Title: Coiled-coil domain containing 9 (Ccdc9), Rattus norvegicus

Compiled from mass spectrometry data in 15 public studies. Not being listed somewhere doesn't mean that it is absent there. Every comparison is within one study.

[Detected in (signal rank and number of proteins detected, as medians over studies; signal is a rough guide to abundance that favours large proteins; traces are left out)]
  PC12 cells; no. 1600 of 3900 (1 study)
  spinal cord; no. 2300 of 7100 (1 study)
  testis; no. 2600 of 5600 (1 study)
  lung; no. 3000 of 7600 (2 studies, 2800 to 3200)
  heart primordium; no. 3000 of 7200 (1 study)
  primitive heart tube; no. 3400 of 7100 (1 study)
  liver; no. 3300 of 5900 (2 studies, 2300 to 4200)
  cardiomyocytes; no. 2800 of 4000 (1 study)
  kidney; no. 4000 of 6500 (2 studies, 2500 to 5500)
  heart; no. 4100 of 6700 (1 study)
  hippocampus; no. 4900 of 8500 (2 studies, 4400 to 5300)

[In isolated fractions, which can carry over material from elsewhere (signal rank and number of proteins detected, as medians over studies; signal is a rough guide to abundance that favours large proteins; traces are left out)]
  liver, microsomes; no. 1600 of 5400 (1 study)

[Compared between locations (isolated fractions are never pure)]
  Rattus norvegicus INS-1E cells | cytoplasm vs total lysate | 2.5x higher (n=3)

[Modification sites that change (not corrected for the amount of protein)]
  S135 phosphorylation (M0RA86): rat cardiac cells in an in vitro model of myocardial hypertrophy and fibrosis | myocardial hypertrophy and fibrosis model vs control | 1.8x higher (n=3)